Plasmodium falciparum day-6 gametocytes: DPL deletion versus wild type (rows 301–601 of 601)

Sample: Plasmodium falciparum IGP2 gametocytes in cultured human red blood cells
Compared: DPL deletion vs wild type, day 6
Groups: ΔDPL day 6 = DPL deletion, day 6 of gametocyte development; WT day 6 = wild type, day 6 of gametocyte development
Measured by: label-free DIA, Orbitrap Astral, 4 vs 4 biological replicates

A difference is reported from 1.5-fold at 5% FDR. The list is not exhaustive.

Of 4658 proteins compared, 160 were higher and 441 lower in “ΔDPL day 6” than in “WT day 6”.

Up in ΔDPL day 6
Protein kinase 1 (PF3D7_0821100) [C0H4W5]: 1.5-fold, 4/4 agree; Subtilisin-like protease 2 (SUB2) [Q8IHZ5]: 1.5-fold, 4/4 agree; J domain-containing protein (PF3D7_0108600) [Q8I256]: 1.5-fold, 4/4 agree; Uncharacterized protein (PF3D7_1449900) [Q8IKX6]: 1.5-fold, 4/4 agree; Holocytochrome c-type synthase (PF3D7_1203600) [Q8I609]: 1.5-fold, 4/4 agree; Serpentine receptor, putative (PF3D7_0422800) [C0H4C0]: 1.5-fold, 4/4 agree; Uncharacterized protein (PF3D7_0933400) [C0H588]: 1.5-fold, 4/4 agree; PDCD2 domain-containing protein, putative (PF3D7_0716200) [Q8IBT8]: 1.5-fold, 4/4 agree; Exonuclease 1 (PF3D7_1003700) [Q8IK00]: 1.5-fold, 4/4 agree; Uncharacterized protein (PF3D7_0217600) [O96256]: 1.5-fold, 4/4 agree; Rhoptry protein RHOP148 (PF3D7_1366400) [A0A5K1K9G4]: 1.5-fold, 4/4 agree; Cytochrome c oxidase subunit 3 (coxIII) [Q7HP05]: 1.5-fold, 4/4 agree; RING-type domain-containing protein (PF3D7_1345000) [C0H5H2]: 1.5-fold, 4/4 agree; Zinc finger protein, putative (PF3D7_1019300) [A0A144A1F0]: 1.5-fold, 4/4 agree.
Uncharacterized protein (PF3D7_1121500) [Q8IIF1]: 1.5-fold, 4/4 agree.

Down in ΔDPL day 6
Kinesin-like protein KIN-8B (PF3D7_0111000) [Q8I235]: 3.4-fold, 4/4 agree; Tubulin delta chain (PF3D7_0933800) [Q8I2I0]: 3.4-fold, 3/3 agree; Uncharacterized protein (PF3D7_1215700) [Q8I5Q0]: 3.4-fold, 4/4 agree; Uncharacterized protein (PF3D7_0603900) [C6KSN7]: 3.4-fold, 4/4 agree; Origin recognition complex subunit 2 (PF3D7_0705300) [Q8IC17]: 3.4-fold, 4/4 agree; MSP domain-containing protein (PF3D7_1444100) [Q8IL30]: 3.3-fold, 4/4 agree; Uncharacterized protein (PF3D7_1024400) [Q8IJG1]: 3.2-fold, 4/4 agree; Uncharacterized protein (PF3D7_1421300) [Q8ILN7]: 3.2-fold, 4/4 agree; Mitogen-activated protein kinase (PF3D7_1113900) [Q7KQK7]: 3.2-fold, 4/4 agree; Origin recognition complex subunit 1 (PF3D7_1334100) [A0A5K1K8V1]: 3.2-fold, 4/4 agree; Adenylyl cyclase alpha (PF3D7_1404600.1) [A0A144A544]: 3.1-fold, 2/2 agree; Calmodulin binding protein (PF3D7_1110800) [C6S3E9]: 3.1-fold, 4/4 agree; Leucine-rich repeat protein (PF3D7_1123200) [Q8IID1]: 3.1-fold, 4/4 agree; Meiotic recombination protein DMC1, putative (PF3D7_0816800) [Q8IB05]: 3.1-fold, 4/4 agree; GINS subunit domain-containing protein (PF3D7_1303900) [C0H597]: 3.1-fold, 2/2 agree; Uncharacterized protein (PF3D7_0824000) [Q8IB74]: 3.1-fold, 4/4 agree; Leucine-rich repeat protein (PF3D7_0509200) [Q8I412]: 3-fold, 4/4 agree; Inactive adenylate kinase (AKLP2) [C0H582]: 3-fold, 4/4 agree; Uncharacterized protein (PF3D7_0322800) [Q9NF98]: 3-fold, 4/4 agree; Ribonuclease (PF3D7_0623900) [C6KT75]: 3-fold, 4/4 agree.
Enkurin domain-containing protein (PF3D7_0928100) [Q8I2M8]: 2.9-fold, 4/4 agree; CFA20 domain-containing protein (PF3D7_0508400) [Q8I419]: 2.9-fold, 4/4 agree; Leucine-rich repeat protein (PF3D7_0930200) [C0H576]: 2.9-fold, 4/4 agree; Uncharacterized protein (PF3D7_1413100) [Q8ILW3]: 2.9-fold, 4/4 agree; Rad21/Rec8-like protein N-terminal domain-containing protein (PF3D7_1440100) [Q8IL69]: 2.9-fold, 4/4 agree; Uncharacterized protein (PF3D7_1336300) [Q8IDW8]: 2.9-fold, 4/4 agree; L-lactate dehydrogenase (PF3D7_1325200) [Q8IE66]: 2.9-fold, 4/4 agree; Cyclin (PF3D7_0518400) [Q7K6A7]: 2.8-fold, 3/3 agree; Leucine-rich repeat protein (PF3D7_1401900) [Q8IM70]: 2.8-fold, 4/4 agree; Uncharacterized protein (PF3D7_0521900) [Q8I3P4]: 2.7-fold, 4/4 agree; Uncharacterized protein (PF3D7_1112700) [Q8IIN6]: 2.7-fold, 4/4 agree; Anaphase-promoting complex subunit 10, putative (PF3D7_1217600) [Q8I5N2]: 2.7-fold, 2/2 agree; ATPase, putative (PF3D7_1112600) [Q8IIN7]: 2.7-fold, 4/4 agree; Inner centromere protein ARK-binding domain-containing protein (PF3D7_1328000) [A0A5K1K950]: 2.7-fold, 4/4 agree; Uncharacterized protein (PF3D7_0927400) [C0H567]: 2.6-fold, 4/4 agree; Calcium-dependent protein kinase 4 (CDPK4) [Q8IBS5]: 2.6-fold, 4/4 agree; CLAMP domain-containing protein, putative (PF3D7_1367200) [C0H5L0]: 2.6-fold, 4/4 agree; Calmodulin, putative (PF3D7_1418300) [Q8ILR3]: 2.6-fold, 4/4 agree; Cilia- and flagella-associated protein 299 (PF3D7_0931600) [Q8I2J9]: 2.6-fold, 4/4 agree; Uncharacterized protein (PF3D7_0114500) [Q8I2D5]: 2.6-fold, 4/4 agree.
Dynein attachment factor N-terminal domain-containing protein (PF3D7_1003900) [Q8IJZ8]: 2.6-fold, 4/4 agree; Uncharacterized protein (PF3D7_1218700) [Q8I5M1]: 2.6-fold, 4/4 agree; Uncharacterized protein (PF3D7_1236650) [A0A5K1K962]: 2.6-fold, 4/4 agree; Uncharacterized protein (PF3D7_0205300) [O96148]: 2.5-fold, 4/4 agree; Uncharacterized protein (PF3D7_0718600) [A0A143ZXK1]: 2.5-fold, 3/3 agree; Cofilin/actin-depolymerizing factor homolog 2 (PF13_0326) [Q8ID92]: 2.5-fold, 4/4 agree; Uncharacterized protein (PF3D7_0213600) [A0A143ZWS3]: 2.5-fold, 4/4 agree; Dynein regulatory complex protein 10 (PF3D7_1109200) [C6S3E7]: 2.5-fold, 3/3 agree; Uncharacterized protein (PF3D7_1301900) [Q8IEI7]: 2.5-fold, 4/4 agree; Uncharacterized protein (PF3D7_0810900.1) [Q8IAU4]: 2.5-fold, 4/4 agree; DNA 3'-5' helicase (PF3D7_1429900) [Q8ILG5]: 2.5-fold, 4/4 agree; Uncharacterized protein (PF3D7_0708200) [Q8IC07]: 2.5-fold, 4/4 agree; Uncharacterized protein (PF3D7_0822400) [C0H4W9]: 2.4-fold, 4/4 agree; Uncharacterized protein (PF3D7_1403000) [Q8IM61]: 2.4-fold, 4/4 agree; Uncharacterized protein (PF3D7_0912600) [Q8I326]: 2.4-fold, 4/4 agree; Uncharacterized protein (PF3D7_1407700) [Q8IM17]: 2.4-fold, 3/3 agree; Replication factor C subunit 1 (PF3D7_0219600) [O96271]: 2.4-fold, 4/4 agree; Ribonuclease H2 subunit C, putative (PF3D7_0915200) [Q8I300]: 2.4-fold, 4/4 agree; DNA mismatch repair protein MSH2, putative (PF3D7_0706700) [C0H4L8]: 2.3-fold, 4/4 agree; WD repeat-containing protein 92, putative (PF3D7_1347000) [Q8IDM8]: 2.3-fold, 3/3 agree.
Acyl-CoA synthetase (PF3D7_0401900) [Q8I0V8]: 2.3-fold, 4/4 agree; Uncharacterized protein (PF3D7_0308700) [O77326]: 2.3-fold, 4/4 agree; Subpellicular microtubule protein 2, putative (PF3D7_1230300) [Q8I5B7]: 2.3-fold, 4/4 agree; Chromatin assembly factor 1 protein WD40 domain, putative (PF3D7_0110700) [Q8I238]: 2.3-fold, 4/4 agree; Replication factor C subunit 3, putative (PF3D7_1463200) [Q8IKK4]: 2.3-fold, 4/4 agree; Ribonuclease H2 subunit B, putative (PF3D7_1435100) [Q8ILB3]: 2.3-fold, 4/4 agree; non-specific serine/threonine protein kinase (PF3D7_0525900) [C0H4G2]: 2.3-fold, 4/4 agree; Thioredoxin-like associated protein 2, putative (PF3D7_1034300) [Q8IJ67]: 2.2-fold, 4/4 agree; DNA mismatch repair protein PMS1, putative (PF3D7_0726300) [Q8IBJ3]: 2.2-fold, 4/4 agree; Plasmodium RESA N-terminal domain-containing protein (PF3D7_0401800) [Q8I207]: 2.2-fold, 4/4 agree; Microgamete surface protein MiGS, putative (PF3D7_1234400) [Q8I578]: 2.2-fold, 4/4 agree; Kelch domain-containing protein, putative (PF3D7_1131600) [Q8II48]: 2.2-fold, 4/4 agree; Generative cell specific-1/HAP2 domain-containing protein (PF3D7_0816300) [C0H4U8]: 2.2-fold, 4/4 agree; Uncharacterized protein (PF3D7_1371900) [C0H5M6]: 2.2-fold, 4/4 agree; Replication factor C subunit 4, putative (PF3D7_1241700) [Q8I512]: 2.2-fold, 4/4 agree; DNA-directed DNA polymerase (PF3D7_0630300) [C6KTD8]: 2.2-fold, 4/4 agree; Uncharacterized protein (PF3D7_1207000) [Q8I5X5]: 2.2-fold, 4/4 agree; Uncharacterized protein (PF3D7_0925000) [C0H560]: 2.2-fold, 4/4 agree; Uncharacterized protein (PF3D7_1145000) [Q8IHR7]: 2.2-fold, 4/4 agree; Uncharacterized protein (PF3D7_0612000) [C6KSW4]: 2.1-fold, 4/4 agree.
WD repeat-containing protein, putative (PF3D7_0510800) [C0H4D3]: 2.1-fold, 4/4 agree; Replication factor C subunit 2, putative (PF3D7_0218000) [O96260]: 2.1-fold, 4/4 agree; Stevor (PF3D7_0425500) [Q8IFL0]: 2.1-fold, 3/3 agree; DNA topoisomerase 2 (PF3D7_1433500) [Q8ILC8]: 2.1-fold, 4/4 agree; Uncharacterized protein (PF3D7_0525300) [Q8I3L2]: 2.1-fold, 4/4 agree; Calpain catalytic domain-containing protein (PF3D7_1471900) [A0A144A5C9]: 2.1-fold, 4/4 agree; Ras GTPAse, putative (PF3D7_0616700) [C6KT08]: 2.1-fold, 4/4 agree; DNA polymerase II subunit 2 (PF3D7_1234300) [Q8I579]: 2.1-fold, 4/4 agree; Structural maintenance of chromosomes protein 4 (PF3D7_0509100) [Q8I413]: 2.1-fold, 4/4 agree; Thioredoxin-like associated protein 2 (PF3D7_0517200) [Q8I3T6]: 2.1-fold, 4/4 agree; FANCJ-like helicase, putative (PF3D7_1408400) [Q8IM12]: 2.1-fold, 4/4 agree; AP2 domain transcription factor AP2-O, putative (PF3D7_1143100) [Q8IHT5]: 2.1-fold, 4/4 agree; Microtubule-associated protein RP/EB family, putative (PF3D7_0307300) [O97251]: 2.1-fold, 4/4 agree; Pfmc-2TM Maurer's cleft two transmembrane protein (PF3D7_0601200) [C6KSL5]: 2.1-fold, 4/4 agree; Rifin (PF3D7_1101300) [Q8IIY3]: 2-fold, 4/4 agree; AP2 domain transcription factor, putative (PF3D7_1139300) [Q8IHX2]: 2-fold, 4/4 agree; P25-alpha family protein, putative (PF3D7_1236600) [Q8I557]: 2-fold, 2/2 agree; Uncharacterized protein (PF3D7_1228200) [Q8I5D6]: 2-fold, 4/4 agree; Uncharacterized protein (PF3D7_0522100) [Q8I3P2]: 2-fold, 4/4 agree; Uncharacterized protein (PF3D7_1233200.1) [A0A144A0F7]: 2-fold, 4/4 agree.
TPH domain-containing protein, putative (PF3D7_0630800) [C6KTE3]: 2-fold, 4/4 agree; Uncharacterized protein (PF3D7_1143700) [Q8IHS8]: 2-fold, 4/4 agree; Uncharacterized protein (PF3D7_0111200) [Q8I234]: 2-fold, 4/4 agree; P-loop containing nucleoside triphosphate hydrolase, putative (PF3D7_0111300) [Q8I233]: 2-fold, 4/4 agree; Uncharacterized protein (PF3D7_1144400) [Q8IHS3]: 2-fold, 4/4 agree; Uncharacterized protein (PF3D7_1131200) [Q8II52]: 2-fold, 4/4 agree; Structural maintenance of chromosomes protein 2 (MAL13P1.96) [Q8IED2]: 2-fold, 4/4 agree; Uncharacterized protein (PF3D7_0417900) [Q8I1Q8]: 2-fold, 4/4 agree; separase (PF3D7_0809600) [C0H4T3]: 2-fold, 4/4 agree; Replication factor C subunit 5, putative (PF3D7_1111100) [Q8IIQ1]: 2-fold, 4/4 agree; Uncharacterized protein (PF3D7_1019100) [Q8IJL1]: 1.9-fold, 4/4 agree; Plasmodium RESA N-terminal domain-containing protein (PF3D7_1102900) [Q8IIX2]: 1.9-fold, 4/4 agree; DNA helicase, putative (PF3D7_1357500) [Q8IDD0]: 1.9-fold, 4/4 agree; Dynein light chain roadblock (PF3D7_1020100) [C6S3D2]: 1.9-fold, 4/4 agree; Erythrocyte membrane protein 1, PfEMP1 (PF3D7_0300100) [O97324]: 1.9-fold, 4/4 agree; Uncharacterized protein (PF3D7_0713500) [Q8IBW2]: 1.9-fold, 4/4 agree; High mobility group protein B4, putative (PF3D7_1359200) [Q8IDB5]: 1.9-fold, 4/4 agree; GINS subunit domain-containing protein (PF3D7_0523600) [A0A5K1K8Q3]: 1.9-fold, 4/4 agree; BRCT domain-containing protein (PF3D7_1322300) [A0A5K1K8R9]: 1.9-fold, 4/4 agree; Tetratricopeptide repeat protein, putative (PF3D7_0312200) [O77346]: 1.9-fold, 4/4 agree.
Kinesin, putative (PF3D7_1245600) [Q8I4X5]: 1.9-fold, 4/4 agree; Uncharacterized protein (PF3D7_0824200) [C0H4X4]: 1.9-fold, 4/4 agree; Uncharacterized protein (PF3D7_1020600) [Q8IJJ6]: 1.9-fold, 4/4 agree; Uracil-DNA glycosylase (PF3D7_1415000) [Q8ILU6]: 1.9-fold, 4/4 agree; YTH domain-containing protein, putative (PF3D7_0309800) [O77335]: 1.9-fold, 4/4 agree; ATPase AAA-type core domain-containing protein (PF3D7_0503200) [Q8I469]: 1.9-fold, 4/4 agree; Glutamate dehydrogenase (PF3D7_1430700) [Q8ILF7]: 1.9-fold, 4/4 agree; Glycophorin-binding protein 130 (GBP130) [Q8I6U8]: 1.9-fold, 4/4 agree; Uncharacterized protein (PF3D7_1145900) [A0A144A1Q0]: 1.9-fold, 4/4 agree; Protein kinase, putative (PF3D7_0926300) [C0H563]: 1.9-fold, 4/4 agree; Alpha/beta hydrolase, putative (PF3D7_0728700) [Q8IBH1]: 1.9-fold, 4/4 agree; DNA polymerase (PF3D7_0411900) [Q9U0H1]: 1.9-fold, 4/4 agree; CKK domain-containing protein, putative (PF3D7_1473300) [Q8IKA5]: 1.9-fold, 4/4 agree; Rifin (PF3D7_0401600.2) [A0A143ZXC7]: 1.9-fold, 4/4 agree; CCAAT-binding transcription factor, putative (PF3D7_1308100) [Q8IEN4]: 1.9-fold, 4/4 agree; Plasmodium RESA N-terminal domain-containing protein (PF3D7_0937000) [C0H593]: 1.8-fold, 4/4 agree; Uncharacterized protein (PF3D7_1149400) [Q8IHM9]: 1.8-fold, 4/4 agree; Uncharacterized protein (PF3D7_1477100) [A0A144A4N4]: 1.8-fold, 4/4 agree; Heptatricopeptide repeat-containing protein, putative (PF3D7_0311900) [O77348]: 1.8-fold, 4/4 agree; MSP7-like protein (PF3D7_1334500) [Q8IDY3]: 1.8-fold, 4/4 agree.
DNA polymerase alpha subunit B (PF3D7_1463300) [Q8IKK3]: 1.8-fold, 4/4 agree; Rifin (PF3D7_0832500) [A0A143ZYB5]: 1.8-fold, 3/3 agree; Uncharacterized protein (PF3D7_1244500) [Q8I4Y6]: 1.8-fold, 4/4 agree; Rifin (PF3D7_0115600) [Q8I2C5]: 1.8-fold, 3/3 agree; Uncharacterized protein (PF3D7_1468000) [Q8IKF7]: 1.8-fold, 4/4 agree; DNA primase large subunit (PF3D7_0910900) [C0H531]: 1.8-fold, 4/4 agree; Uncharacterized protein (PF3D7_1210500) [Q8I5U4]: 1.8-fold, 4/4 agree; DnaJ protein, putative (PF3D7_0620700) [C6KT47]: 1.8-fold, 4/4 agree; Inner membrane complex suture component, putative (PF3D7_1341500) [A0A5K1K8W3]: 1.8-fold, 4/4 agree; DEAD/DEAH box helicase, putative (PF3D7_1106600) [Q8IIT7]: 1.8-fold, 4/4 agree; Stevor (PF3D7_0832600) [A0A143ZW11]: 1.8-fold, 4/4 agree; Plasmodium RESA N-terminal domain-containing protein (PF3D7_1372100) [C0H5M8]: 1.8-fold, 4/4 agree; Ribonucleoside-diphosphate reductase (PF3D7_1437200) [Q8IL94]: 1.8-fold, 4/4 agree; Uncharacterized protein (PF3D7_1318500) [C0H5C3]: 1.8-fold, 4/4 agree; Uncharacterized protein (PF3D7_0817600) [Q8IB11]: 1.8-fold, 4/4 agree; Chromo domain-containing protein (PF3D7_1140700) [Q8IHV8]: 1.8-fold, 4/4 agree; Tetratricopeptide repeat protein, putative (PF3D7_1205600) [Q8I5Y9]: 1.8-fold, 4/4 agree; Stevor-like (PF3D7_0300900) [O97329]: 1.8-fold, 4/4 agree; Regulator of chromosome condensation (PF3D7_1143500) [Q8IHT1]: 1.7-fold, 4/4 agree; DNA repair protein RAD5, putative (PF3D7_1343400) [Q8IDQ5]: 1.7-fold, 4/4 agree.
Adenylate kinase 2 (AK2) [Q8IB06]: 1.7-fold, 4/4 agree; Plasmodium RESA N-terminal domain-containing protein (PF3D7_0532300) [Q8I3F1]: 1.7-fold, 4/4 agree; Antigen 332, DBL-like protein (PF3D7_1149000) [Q8IHN4]: 1.7-fold, 4/4 agree; Uncharacterized protein (PF3D7_0511100) [Q8I3Z4]: 1.7-fold, 4/4 agree; Uncharacterized protein (PF3D7_1242100) [Q8I508]: 1.7-fold, 4/4 agree; Exported serine/threonine protein kinase (PF3D7_0718100) [Q8IBR9]: 1.7-fold, 4/4 agree; tRNA-dihydrouridine synthase (PF3D7_1408900) [Q8IM07]: 1.7-fold, 4/4 agree; Oocyst capsule protein Cap380 (PF3D7_0320400) [O97283]: 1.7-fold, 4/4 agree; Uncharacterized protein (PF3D7_0532600) [C0H4H1]: 1.7-fold, 4/4 agree; Plasmodium RESA N-terminal domain-containing protein (PF3D7_0831400) [C0H4Z7]: 1.7-fold, 4/4 agree; RNA helicase, putative (PF3D7_0705600) [C0H4K7]: 1.7-fold, 4/4 agree; Uncharacterized protein (PF3D7_0928600) [Q8I2M3]: 1.7-fold, 4/4 agree; Erythrocyte membrane protein 1, PfEMP1 (PF3D7_0808700) [Q8IAS4]: 1.7-fold, 3/3 agree; 14-3-3 protein (PF3D7_1362100) [A0A5K1K948]: 1.7-fold, 4/4 agree; Endonuclease, putative (PF3D7_1008200) [Q8IJW1]: 1.7-fold, 4/4 agree; Thioredoxin-like protein, putative (PF3D7_1124200) [A0A143ZYU5]: 1.7-fold, 4/4 agree; Mature parasite-infected erythrocyte surface antigen (PF3D7_0500800) [Q8I492]: 1.7-fold, 4/4 agree; Plasmodium RESA N-terminal domain-containing protein (PF3D7_0402000) [Q8I206]: 1.7-fold, 4/4 agree; DNA primase small subunit (PF14_0366) [Q7KQM1]: 1.7-fold, 4/4 agree; Uncharacterized protein (PF3D7_0711300) [Q8IBX7]: 1.7-fold, 4/4 agree.
Uncharacterized protein (PF3D7_0301400) [C0H467]: 1.7-fold, 4/4 agree; Heat shock factor-binding protein 1 (PF3D7_1120900) [Q8IIF8]: 1.7-fold, 4/4 agree; Uncharacterized protein (PF3D7_1136000) [Q8II04]: 1.7-fold, 4/4 agree; AP2 domain transcription factor, putative (PF3D7_1115500) [Q8IIK9]: 1.7-fold, 4/4 agree; Uncharacterized protein (PF3D7_1021200) [Q8IJJ1]: 1.7-fold, 4/4 agree; HTH cro/C1-type domain-containing protein (PF3D7_0312000) [Q9NFE4]: 1.7-fold, 4/4 agree; Plasmodium RESA N-terminal domain-containing protein (PF3D7_0832200.1) [A0A143ZWT9]: 1.7-fold, 4/4 agree; Plasmodium RESA N-terminal domain-containing protein (PF3D7_1201000) [Q8I635]: 1.7-fold, 4/4 agree; Ookinete surface protein PIMMS43 (PIMMS43) [C6KT40]: 1.7-fold, 4/4 agree; Uncharacterized protein (PF3D7_1113200) [Q8IIN0]: 1.7-fold, 4/4 agree; Uncharacterized protein PF3D7_0210200 (PF3D7_0210200) [O96185]: 1.6-fold, 4/4 agree; Uncharacterized protein (PF3D7_1477200) [A0A144A5J7]: 1.6-fold, 4/4 agree; Uncharacterized protein (PF3D7_0411000) [Q9U0H8]: 1.6-fold, 4/4 agree; Exported protein (Hyp9) (PF3D7_0830700) [Q8IBD3]: 1.6-fold, 4/4 agree; GTPase Era, putative (PF3D7_1435800) [Q8ILA6]: 1.6-fold, 4/4 agree; Ookinete surface protein P28 (PF3D7_1030900) [Q8IJ96]: 1.6-fold, 4/4 agree; Uncharacterized protein (PF3D7_0710200) [Q8IBY8]: 1.6-fold, 4/4 agree; Chorein N-terminal domain-containing protein (PF3D7_0417700) [C0H4B2]: 1.6-fold, 4/4 agree; Uncharacterized protein (PF3D7_0205600) [O96151]: 1.6-fold, 4/4 agree; Uncharacterized protein (PF3D7_1143600) [Q8IHT0]: 1.6-fold, 4/4 agree.
Merozoite surface protein 6 (PF3D7_1035100) [Q8IJ58]: 1.6-fold, 4/4 agree; SAYSvFN domain-containing protein, putative (PF3D7_0825300) [Q8IB87]: 1.6-fold, 4/4 agree; Poly(A)-specific ribonuclease PARN, putative (PF3D7_1443500) [Q8IL36]: 1.6-fold, 4/4 agree; DNA mismatch repair protein MLH (PF3D7_1117800) [Q8IIJ0]: 1.6-fold, 4/4 agree; J domain-containing protein (PF3D7_0917500) [Q8I2X8]: 1.6-fold, 4/4 agree; Uncharacterized protein (PF3D7_0826000) [Q8IB93]: 1.6-fold, 4/4 agree; SNARE associated Golgi protein, putative (PF3D7_1365700) [Q8ID52]: 1.6-fold, 4/4 agree; Large ribosomal subunit protein uL29m (PF3D7_0315500) [O97270]: 1.6-fold, 4/4 agree; Tryptophan-rich antigen 3 (PF3D7_1002200) [Q8IK14]: 1.6-fold, 4/4 agree; Plasmodium RESA N-terminal domain-containing protein (PF3D7_0601500) [C6KSL7]: 1.6-fold, 4/4 agree; 10 kDa chaperonin (PF3D7_1215300) [Q8I5Q3]: 1.6-fold, 4/4 agree; Fam-b protein (PF3D7_0532500) [Q8I3E9]: 1.6-fold, 4/4 agree; Acyl-CoA-binding domain-containing protein 6 (PF3D7_1001200) [Q8IK24]: 1.6-fold, 4/4 agree; Uncharacterized protein (PF3D7_1227600) [Q8I5E2]: 1.6-fold, 4/4 agree; Peptide chain release factor 1 (PF3D7_0932400) [Q8I2J2]: 1.6-fold, 4/4 agree; Uncharacterized protein (PF3D7_1422200) [Q8ILN0]: 1.6-fold, 4/4 agree; Uncharacterized protein (PF3D7_1038700) [A0A143ZY51]: 1.6-fold, 4/4 agree; ERCC1 nucleotide excision repair protein, putative (PF3D7_0203300) [O96136]: 1.6-fold, 4/4 agree; Uncharacterized protein (PF3D7_1012800) [Q8IJR7]: 1.6-fold, 4/4 agree; Cg7 protein (PF3D7_0709400) [Q8IBZ5]: 1.6-fold, 4/4 agree.
Uncharacterized protein (PF3D7_0715700) [Q8IBU3]: 1.6-fold, 4/4 agree; Uncharacterized protein (PF3D7_1345400) [A0A5K1K9F6]: 1.6-fold, 4/4 agree; t-SNARE coiled-coil homology domain-containing protein (PF3D7_1456200) [Q8IKR7]: 1.6-fold, 4/4 agree; Tubulin beta chain (PF10_0084) [Q7KQL5]: 1.6-fold, 4/4 agree; Uncharacterized protein (PF3D7_0515400) [C0H4E0]: 1.6-fold, 4/4 agree; Leucine aminopeptidase (LAP) [Q8IL11]: 1.6-fold, 4/4 agree; non-specific serine/threonine protein kinase (PF3D7_0902200) [C0H514]: 1.6-fold, 4/4 agree; Uncharacterized protein (PF3D7_1241200) [Q8I517]: 1.6-fold, 4/4 agree; Uncharacterized protein (PF3D7_0320600) [Q9NFA1]: 1.6-fold, 4/4 agree; Nucleolar protein 10 (PF3D7_1433000) [C6S3I4]: 1.6-fold, 4/4 agree; Merozoite surface protein 5 (PF3D7_0206900.2) [C6S3B2]: 1.6-fold, 4/4 agree; Plasmodium RESA N-terminal domain-containing protein (PF3D7_1148700) [Q8IHN7]: 1.6-fold, 4/4 agree; Serine/threonine protein kinase, putative (PF3D7_1356800) [Q8IDD4]: 1.6-fold, 4/4 agree; Methyltransferase, putative (PF3D7_1246500) [Q8I4W7]: 1.6-fold, 4/4 agree; Translation-enhancing factor (PF3D7_0202400) [O96127]: 1.6-fold, 4/4 agree; Tubulin alpha chain (PF3D7_0422300) [Q8IFP3]: 1.6-fold, 4/4 agree; DNA-(apurinic or apyrimidinic site) endonuclease (APE1) [O97240]: 1.6-fold, 4/4 agree; Uncharacterized protein (PF3D7_1312200) [Q8IEJ9]: 1.6-fold, 4/4 agree; Uncharacterized protein (PF3D7_0418900) [C0H4B5]: 1.6-fold, 4/4 agree; Uncharacterized protein (PF3D7_0717600) [A0A143ZVJ7]: 1.6-fold, 4/4 agree.
Kinetochore protein NUF2, putative (PF3D7_0316500) [O77390]: 1.5-fold, 4/4 agree; Plasmodium RESA N-terminal domain-containing protein (PF3D7_0801000) [Q8IAK9]: 1.5-fold, 4/4 agree; Asparagine-rich protein (PF3D7_1455700) [Q8IKS1]: 1.5-fold, 4/4 agree; Uncharacterized protein (PF3D7_0113200) [B9ZSJ1]: 1.5-fold, 4/4 agree; Uncharacterized protein (PF3D7_1114600) [Q8IIL6]: 1.5-fold, 4/4 agree; Inner membrane complex protein (PF3D7_1345600) [A0A5K1K8Y1]: 1.5-fold, 4/4 agree; Uncharacterized protein (PF3D7_1333500) [Q8IDZ3]: 1.5-fold, 4/4 agree; Large ribosomal subunit protein mL49 (PF3D7_1339500) [A0A5K1K9F4]: 1.5-fold, 4/4 agree; PIH1 N-terminal domain-containing protein (PF3D7_1010900) [Q8IJT6]: 1.5-fold, 4/4 agree; Erythrocyte membrane protein 1, PfEMP1 (PF3D7_1240600) [Q8I519]: 1.5-fold, 4/4 agree; Centrin-1 (PF3D7_0107000.1) [Q8I272]: 1.5-fold, 4/4 agree; 3'-5' exonuclease (PF3D7_0105900) [Q8I282]: 1.5-fold, 4/4 agree; Kinetochore protein SPC25 (PF3D7_1345900) [A0A5K1K999]: 1.5-fold, 4/4 agree; Mitochondrial fission 1 protein (PF3D7_1325600) [Q8IE63]: 1.5-fold, 4/4 agree; 20 kDa chaperonin (PF3D7_1333000) [Q8IDZ8]: 1.5-fold, 4/4 agree; Uncharacterized protein (PF3D7_0216300) [A0A143ZWT2]: 1.5-fold, 4/4 agree; Kinetochore protein NDC80 (PF3D7_0616200) [C6KT03]: 1.5-fold, 4/4 agree; Flap endonuclease 1 (FEN1) [Q7K734]: 1.5-fold, 4/4 agree; Erythrocyte membrane protein 1, PfEMP1 (PF3D7_0412700) [Q9U0G5]: 1.5-fold, 4/4 agree; Uncharacterized protein (PF3D7_1112300) [Q8IIP0]: 1.5-fold, 4/4 agree.
Heptatricopeptide repeat-containing protein, putative (PF3D7_0915300) [Q8I2Z9]: 1.5-fold, 4/4 agree; Subpellicular microtubule protein 1, putative (PF3D7_0909500) [Q8I357]: 1.5-fold, 4/4 agree; CLASP domain-containing protein, putative (PF3D7_1449100) [Q8IKY3]: 1.5-fold, 4/4 agree; CDT1-like protein, putative (PF3D7_1343300) [A0A5K1K996]: 1.5-fold, 4/4 agree; RanBP2-type domain-containing protein (PF3D7_0722000) [Q8IBN2]: 1.5-fold, 4/4 agree; RuvB-like helicase (PF3D7_1362200) [Q8ID85]: 1.5-fold, 4/4 agree; Uncharacterized protein (PF3D7_1452800) [Q8IKU8]: 1.5-fold, 4/4 agree; Ring-exported protein 2 (PF3D7_0936000) [Q8I2G0]: 1.5-fold, 4/4 agree; Surface-associated interspersed protein 8.1 (SURFIN 8.1) (PF3D7_0831100) [C0H4Z4]: 1.5-fold, 4/4 agree; Anaphase-promoting complex subunit 1, putative (PF3D7_0728100) [Q8IBH6]: 1.5-fold, 4/4 agree; DEAD/DEAH box helicase, putative (PF3D7_1425400) [Q8ILK9]: 1.5-fold, 4/4 agree; Bifunctional polynucleotide phosphatase/kinase (PF3D7_1363200) [Q8ID74]: 1.5-fold, 4/4 agree; DNA ligase (PF3D7_1304100) [Q8IES4]: 1.5-fold, 4/4 agree; DNA replication licensing factor MCM2 (PF3D7_1417800) [Q8ILR7]: 1.5-fold, 4/4 agree; Uncharacterized protein (PF3D7_0313600) [O77337]: 1.5-fold, 4/4 agree; Uncharacterized protein (PF3D7_1224100) [Q8I5H6]: 1.5-fold, 4/4 agree; Uncharacterized protein (PF3D7_1419500) [Q8ILQ5]: 1.5-fold, 4/4 agree; Kinesin-5 (PF3D7_0317500) [O77382]: 1.5-fold, 4/4 agree; Plasmodium RESA N-terminal domain-containing protein (PF3D7_1102500) [Q8IIX5]: 1.5-fold, 4/4 agree; Uncharacterized protein (PF3D7_1149100.2) [A0A144A0F5]: 1.5-fold, 4/4 agree.
Exported lipase 2 (PF3D7_1001600) [Q8IK20]: 1.5-fold, 4/4 agree; Cysteine-rich PDZ-binding protein (PF3D7_1145300) [C6S3G5]: 1.5-fold, 4/4 agree; Plasmodium RESA N-terminal domain-containing protein (PF3D7_0831300) [C0H4Z6]: 1.5-fold, 4/4 agree; DNA replication licensing factor MCM3 (PF3D7_0527000) [Q8I3J5]: 1.5-fold, 4/4 agree; DUF1704 domain-containing protein (PF3D7_1112800) [Q8IIN5]: 1.5-fold, 4/4 agree; Surface-associated interspersed protein 1.3 (SURFIN 1.3) (PF3D7_0115000) [Q8I2D1]: 1.5-fold, 4/4 agree.